Glycine max Longin domain-containing protein (LOC100795552)

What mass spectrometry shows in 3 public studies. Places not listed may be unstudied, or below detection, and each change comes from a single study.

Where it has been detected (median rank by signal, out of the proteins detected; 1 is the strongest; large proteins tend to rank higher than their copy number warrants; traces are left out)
  root — #1200 of 5500 (1 study)
  tofu — #640 of 1300 (1 study)
  radicle — #1700 of 3100 (1 study)